Title: Whole-body proteome of black soldier fly (Hermetia illucens) larvae (rows 1–226 of 2039)

Individual black soldier fly larvae were freeze-dried, powdered and lysed whole, then digested and analysed by label-free shotgun proteomics. Larvae are the feeding stage. They build up the reserves that later carry the animal through metamorphosis, and they are the stage used to convert waste into feed.

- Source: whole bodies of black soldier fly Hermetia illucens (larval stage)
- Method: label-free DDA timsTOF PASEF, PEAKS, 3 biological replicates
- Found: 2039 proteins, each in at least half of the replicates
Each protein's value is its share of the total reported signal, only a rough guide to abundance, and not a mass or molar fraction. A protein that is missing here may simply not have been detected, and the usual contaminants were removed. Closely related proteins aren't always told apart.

XP_037906648.1 (hexamerin-1.1-like): 6.2%; XP_037904991.1 (hexamerin-1.1-like): 4.9%; XP_037906789.1 (larval serum protein 1 alpha chain-like): 4.9%; XP_037911609.1 (fatty acid synthase): 4.8%; XP_037908166.1 (pupal cuticle protein Edg-78E-like): 4.4%; XP_037911086.1 (larval serum protein 2-like): 2.6%; XP_037917073.1 (basement membrane-specific heparan sulfate proteoglycan core protein isoform X2): 2.3%; XP_037914194.1 (maltase A3-like): 2%; XP_037906501.1 (alkaline phosphatase-like): 1.8%; XP_037904309.1 (protein disulfide-isomerase): 1.6%; XP_037903193.1 (probable trehalose-phosphate phosphatase J): 1.6%; XP_037907996.1 (40S ribosomal protein S9): 1.4%; XP_037908095.1 (calcium-transporting ATPase sarcoplasmic/endoplasmic reticulum type isoform X2): 1.3%; XP_037906174.1 (ATP synthase subunit alpha mitochondrial): 1.3%; XP_037906484.1 (aldo-keto reductase family 1 member B1-like): 1.3%; XP_037926640.1 (myophilin): 1.1%; XP_037910281.1 (60S ribosomal protein L4): 1.1%; XP_037926220.1 (cytochrome c-2): 1%; XP_037917707.1 (spectrin beta chain isoform X11): 1%; XP_037924584.1 (annexin B9 isoform X4): 0.95%; XP_037903933.1 (malate dehydrogenase cytoplasmic): 0.91%; XP_037913984.1 (glucose-6-phosphate isomerase): 0.85%.
XP_037914462.1 (probable citrate synthase 2 mitochondrial): 0.84%; XP_037921346.1 (clavesin-2): 0.77%; XP_037914419.1 (pyruvate carboxylase mitochondrial): 0.75%; XP_037919971.1 (pupal cuticle protein-like): 0.71%; XP_037926885.1 (guanine nucleotide-binding protein subunit beta-like protein): 0.71%; XP_037913195.1 (uncharacterized protein LOC119652895): 0.7%; XP_037922109.1 (calreticulin): 0.7%; XP_037924634.1 (ATP synthase subunit O mitochondrial): 0.69%; XP_037911116.1 (60S ribosomal protein L7): 0.69%; XP_037907895.1 (40S ribosomal protein S4): 0.68%; XP_037903510.1 (nucleoside diphosphate kinase): 0.66%; XP_037908738.1 (hemocytin): 0.64%; XP_037923125.1 (ejaculatory bulb-specific protein 3): 0.6%; XP_037909521.1 (ubiquitin-40S ribosomal protein S27a): 0.58%; XP_037907535.1 (60S ribosomal protein L10a-2): 0.58%; XP_037917048.1 (D-beta-hydroxybutyrate dehydrogenase mitochondrial isoform X5): 0.57%; XP_037925185.1 (V-type proton ATPase subunit E): 0.55%; XP_037918628.1 (40S ribosomal protein S16): 0.54%; XP_037918398.1 (phosphoglycerate kinase): 0.54%; XP_037918274.1 (glutathione S-transferase): 0.54%; XP_037904616.1 (importin-4-like): 0.51%; XP_037904706.1 (uncharacterized transmembrane protein DDB_G0289901-like): 0.51%.
XP_037916293.1 (general odorant-binding protein 99b-like): 0.48%; XP_037922689.1 (endocuticle structural glycoprotein SgAbd-9-like): 0.46%; XP_037921258.1 (pupal cuticle protein Edg-78E-like): 0.46%; XP_037917040.1 (clathrin heavy chain isoform X2): 0.44%; XP_037917215.1 (60S ribosomal protein L17): 0.44%; XP_037913001.1 (larval cuticle protein A2B-like): 0.43%; XP_037914315.1 (aspartate aminotransferase mitochondrial): 0.42%; XP_037914344.1 (cofilin/actin-depolymerizing factor homolog): 0.42%; XP_037917493.1 (voltage-dependent anion-selective channel): 0.42%; XP_037910297.1 (uncharacterized protein LOC119651046 isoform X1): 0.39%; XP_037920666.1 (oxygen-dependent coproporphyrinogen-III oxidase): 0.38%; XP_037921919.1 (adenosylhomocysteinase): 0.37%; XP_037915461.1 (probable transaldolase): 0.37%; XP_037921058.1 (60S ribosomal protein L23): 0.36%; XP_037924186.1 (glutathione S-transferase 1 isoform X2): 0.36%; XP_037906859.1 (mitochondrial enolase superfamily member 1-like): 0.36%; XP_037914783.1 (tubulin alpha-1 chain): 0.35%; XP_037909793.1 (transitional endoplasmic reticulum ATPase TER94 isoform X2): 0.35%; XP_037923122.1 (60S ribosomal protein L3): 0.34%; XP_037914038.1 (muscle-specific protein 20-like): 0.34%; XP_037916201.1 (trypsin delta-like): 0.34%; XP_037908733.1 (uncharacterized protein LOC119650220 isoform X2): 0.33%.
XP_037914782.1 (eukaryotic translation initiation factor 3 subunit C): 0.33%; XP_037922639.1 (retinal dehydrogenase 1-like): 0.33%; XP_037920732.1 (galactose mutarotase): 0.33%; XP_037906546.1 (60S acidic ribosomal protein P0): 0.32%; XP_037903615.1 (aldehyde dehydrogenase dimeric NADP-preferring isoform X6): 0.31%; XP_037906417.1 (pupal cuticle protein Edg-78E-like): 0.3%; XP_037915405.1 (alcohol dehydrogenase 1-like): 0.29%; XP_037922018.1 (importin-5): 0.29%; XP_037926828.1 (27 kDa hemolymph glycoprotein-like): 0.28%; XP_037925299.1 (collagen alpha-1(IV) chain): 0.28%; XP_037919872.1 (juvenile hormone epoxide hydrolase 1-like): 0.28%; XP_037909880.1 (fibroin heavy chain-like): 0.27%; XP_037915315.1 (heat shock 70 kDa protein cognate 5): 0.27%; XP_037910516.1 (thioredoxin-2): 0.27%; XP_037926821.1 (probable 3-hydroxyisobutyrate dehydrogenase mitochondrial): 0.24%; XP_037913598.1 (uncharacterized protein LOC119653138): 0.24%; XP_037924515.1 (glycogen [starch] synthase): 0.23%; XP_037926099.1 (vinculin): 0.23%; XP_037907520.1 (natterin-1-like): 0.23%; XP_037913765.1 (rab GDP dissociation inhibitor alpha): 0.23%; XP_037914727.1 (40S ribosomal protein S23): 0.23%; XP_037907399.1 (methanethiol oxidase): 0.22%.
XP_037915976.1 (high mobility group protein Z-like isoform X2): 0.22%; XP_037911043.1 (probable phosphoserine aminotransferase): 0.21%; XP_037923087.1 (cytochrome c oxidase subunit 5A mitochondrial): 0.21%; XP_037908477.1 (zinc finger protein on ecdysone puffs): 0.2%; XP_037908633.1 (probable medium-chain specific acyl-CoA dehydrogenase mitochondrial): 0.2%; XP_037921820.1 (succinate-semialdehyde dehydrogenase mitochondrial): 0.2%; XP_037925936.1 (peroxiredoxin 1): 0.2%; XP_037910989.1 (ubiquinone biosynthesis monooxygenase COQ6 mitochondrial): 0.2%; XP_037925256.1 (succinate--CoA ligase): 0.2%; XP_037910776.1 (farnesol dehydrogenase-like): 0.19%; XP_037906787.1 (brachyurin-like): 0.19%; XP_037911004.1 (carbonic anhydrase): 0.18%; XP_037923044.1 (bifunctional purine biosynthesis protein ATIC): 0.17%; XP_037922114.1 (60S ribosomal protein L10): 0.17%; XP_037913702.1 (major heat shock 70 kDa protein Ba-like): 0.17%; XP_037913012.1 (cytochrome b5-related protein-like): 0.17%; XP_037920466.1 (xaa-Pro aminopeptidase ApepP isoform X2): 0.17%; XP_037913156.1 (omega-amidase NIT2-like): 0.16%; XP_037905790.1 (talin-2 isoform X2): 0.16%; XP_037916356.1 (acetyl-CoA acetyltransferase mitochondrial): 0.16%; XP_037906812.1 (uncharacterized protein LOC119648961): 0.16%; XP_037920403.1 (delta(3 5)-Delta(2 4)-dienoyl-CoA isomerase mitochondrial): 0.16%.
XP_037925153.1 (peptidoglycan-recognition protein LB-like): 0.16%; XP_037916925.1 (protein hu-li tai shao isoform X2): 0.15%; XP_037911168.1 (dolichyl-diphosphooligosaccharide--protein glycosyltransferase subunit 1): 0.15%; XP_037914431.1 (60S ribosomal protein L36): 0.15%; XP_037923086.1 (uncharacterized protein CG16817): 0.15%; XP_037920151.1 (ATP-dependent RNA helicase WM6): 0.14%; XP_037912998.1 (larval cuticle protein A2B-like): 0.14%; XP_037908555.1 (chitooligosaccharidolytic beta-N-acetylglucosaminidase isoform X3): 0.14%; XP_037920054.1 (endocuticle structural glycoprotein SgAbd-2-like): 0.14%; XP_037908495.1 (acyl-CoA-binding protein homolog): 0.14%; XP_037903065.1 (glucose dehydrogenase): 0.14%; XP_037926901.1 (60S ribosomal protein L19): 0.14%; XP_037913672.1 (fumarylacetoacetate hydrolase domain-containing protein 2 isoform X1): 0.14%; XP_037922574.1 (aspartyl/asparaginyl beta-hydroxylase isoform X3): 0.14%; XP_037904300.1 (leupaxin isoform X1): 0.14%; XP_037922743.1 (glycine dehydrogenase (decarboxylating) mitochondrial): 0.13%; XP_037926977.1 (cytochrome c oxidase subunit 6B2): 0.13%; XP_037907158.1 (cuticle protein 16.5-like): 0.13%; XP_037921854.1 (heterogeneous nuclear ribonucleoprotein A1-like isoform X5): 0.13%; XP_037916838.1 (general odorant-binding protein 99a-like): 0.13%; XP_037903269.1 (ATP synthase subunit g mitochondrial): 0.13%; XP_037926580.1 (adenylate kinase): 0.13%.
XP_037914932.1 (uncharacterized protein LOC119653884 isoform X2): 0.13%; XP_037917327.1 (V-type proton ATPase subunit F 1): 0.12%; XP_037926636.1 (hydroxylysine kinase): 0.12%; XP_037905715.1 (uncharacterized protein LOC119648195): 0.12%; XP_037902572.1 (neuropeptide-like protein 32): 0.12%; XP_037912081.1 (L-2-hydroxyglutarate dehydrogenase mitochondrial): 0.12%; XP_037925285.1 (26S proteasome non-ATPase regulatory subunit 2): 0.12%; XP_037905777.1 (glutathione S-transferase 1-like): 0.12%; XP_037923702.1 (probable elongation factor 1-delta): 0.12%; XP_037903868.1 (serine/threonine-protein phosphatase PP2A 65 kDa regulatory subunit isoform X2): 0.12%; XP_037908084.1 (cytosolic non-specific dipeptidase-like): 0.12%; XP_037913622.1 (probable cytosolic Fe-S cluster assembly factor GJ13047): 0.11%; XP_037916700.1 (uncharacterized protein C05D11.1-like): 0.11%; XP_037918451.1 (la1-like protein 13 isoform X2): 0.11%; XP_037926715.1 (uncharacterized protein LOC119661441): 0.11%; XP_037910728.1 (adipocyte plasma membrane-associated protein): 0.11%; XP_037911655.1 (protein obstructor-E isoform X1): 0.11%; XP_037919985.1 (cystathionine gamma-lyase-like): 0.11%; XP_037914699.1 (probable proteasome subunit beta type-2): 0.1%; XP_037904996.1 (puromycin-sensitive aminopeptidase): 0.1%; XP_037918739.1 (plastin-1 isoform X2): 0.1%; XP_037927094.1 (serine--tRNA ligase cytoplasmic): 0.1%.
XP_037922360.1 (electron transfer flavoprotein-ubiquinone oxidoreductase mitochondrial): 0.1%; XP_037913663.1 (bifunctional glutamate/proline--tRNA ligase): 0.1%; XP_037913574.1 (NAD(P) transhydrogenase mitochondrial-like): 0.097%; XP_037913636.1 (transforming growth factor beta-1-induced transcript 1 protein): 0.097%; XP_037907194.1 (spidroin-1-like): 0.095%; XP_037918652.1 (myc box-dependent-interacting protein 1 isoform X4): 0.095%; XP_037927017.1 (uncharacterized protein LOC119661655): 0.094%; XP_037913303.1 (saccharopine dehydrogenase-like oxidoreductase): 0.093%; XP_037907961.1 (1 5-anhydro-D-fructose reductase-like): 0.092%; XP_037917680.1 ('elongation factor 1-beta''): 0.089%; XP_037919741.1 (fibroin heavy chain-like): 0.087%; XP_037910564.1 (uncharacterized protein LOC119651195): 0.086%; XP_037917219.1 (cytochrome b-c1 complex subunit 7-like): 0.086%; XP_037912289.1 (V-type proton ATPase 116 kDa subunit a1 isoform X4): 0.086%; XP_037921731.1 (60S ribosomal protein L9): 0.086%; XP_037908331.1 (pupal cuticle protein Edg-78E-like): 0.084%; XP_037910649.1 (uncharacterized protein LOC119651242): 0.083%; XP_037917862.1 (general odorant-binding protein 99b-like): 0.082%; XP_037925025.1 (protein krasavietz): 0.08%; XP_037902689.1 (beta-1 3-glucan-binding protein-like): 0.08%; XP_037907979.1 (serine protease inhibitor 77Ba-like): 0.079%; XP_037908878.1 (uncharacterized protein LOC119650304): 0.079%.
XP_037922223.1 (endocuticle structural glycoprotein SgAbd-8-like): 0.077%; XP_037912158.1 (putative defense protein Hdd11-like): 0.076%; XP_037919180.1 (endoplasmic reticulum resident protein 44 isoform X3): 0.074%; XP_037911348.1 (T-complex protein 1 subunit alpha): 0.073%; XP_037923109.1 (kynurenine--oxoglutarate transaminase 3): 0.072%; XP_037922725.1 (laminin subunit beta-1): 0.071%; XP_037922640.1 (retinal dehydrogenase 1-like): 0.071%; XP_037907279.1 (adenosine deaminase 2-like isoform X2): 0.069%; XP_037923095.1 (carnitine O-palmitoyltransferase 2 mitochondrial): 0.067%; XP_037920305.1 (cuticle protein 16.5-like): 0.067%; XP_037921753.1 (uncharacterized protein LOC119658427): 0.067%; XP_037915964.1 (presequence protease mitochondrial): 0.065%; XP_037913621.1 (probable chitinase 10): 0.064%; XP_037919693.1 (surfeit locus protein 4 homolog): 0.064%; XP_037916083.1 (eukaryotic translation initiation factor 3 subunit B): 0.064%; XP_037915990.1 (muscle M-line assembly protein unc-89 isoform X1): 0.063%; XP_037902899.1 (elongation factor Tu-like): 0.062%; XP_037910522.1 (congested-like trachea protein): 0.061%; XP_037910598.1 (larval serum protein 2-like): 0.061%; XP_037906564.1 (1-acyl-sn-glycerol-3-phosphate acyltransferase gamma-like): 0.06%; XP_037902493.1 (serine--pyruvate aminotransferase mitochondrial): 0.059%; XP_037902777.1 (ubiquitin carboxyl-terminal hydrolase 14): 0.058%.
XP_037927069.1 (la protein homolog): 0.058%; XP_037920578.1 (nucleolar protein 56): 0.058%; XP_037916127.1 (fatty-acid amide hydrolase 2-like): 0.058%; XP_037915162.1 (lysozyme c-1-like): 0.057%; XP_037909805.1 (methionine--tRNA ligase cytoplasmic): 0.056%; XP_037923584.1 (nicalin): 0.055%; XP_037914905.1 ('coatomer subunit beta''): 0.055%; XP_037903683.1 (probable cytochrome P450 6a13): 0.055%; XP_037921446.1 (kinesin heavy chain): 0.054%; XP_037925711.1 (Y-box factor homolog): 0.053%; XP_037909500.1 (probable cytochrome P450 6a13): 0.052%; XP_037909295.1 (succinate--hydroxymethylglutarate CoA-transferase): 0.051%; XP_037903282.1 (mite allergen Eur m 3-like): 0.051%; XP_037911013.1 (uncharacterized protein LOC119651475): 0.051%; XP_037923467.1 (ATPase family AAA domain-containing protein 3A homolog): 0.05%; XP_037908961.1 (fumarylacetoacetase): 0.05%; XP_037921451.1 (uncharacterized protein LOC119658249): 0.049%; XP_037926242.1 (T-complex protein 1 subunit epsilon): 0.049%; XP_037923649.1 (ejaculatory bulb-specific protein 3-like): 0.049%; XP_037913942.1 (phosphoenolpyruvate carboxykinase): 0.049%; XP_037917409.1 (mobility group protein 1A-like): 0.049%; XP_037904997.1 (larval serum protein 1 alpha chain-like): 0.049%.
XP_037913124.1 (microtubule-associated protein RP/EB family member 1 isoform X4): 0.048%; XP_037903424.1 (D-2-hydroxyglutarate dehydrogenase mitochondrial isoform X3): 0.048%; XP_037925149.1 (peptidoglycan-recognition protein LB-like isoform X1): 0.047%; XP_037916552.1 (actin-5 muscle-specific): 0.045%; XP_037906283.1 (nucleobindin-2): 0.045%; XP_037917021.1 (sarcosine dehydrogenase mitochondrial): 0.045%.

The list is led by storage proteins, namely hexamerin-1.1-like proteins and larval serum proteins, along with fatty acid synthase and several cuticle proteins. Digestive enzymes such as maltase and alkaline phosphatase also rank high. Whole larvae include the gut and its contents, so gut-derived proteins contribute.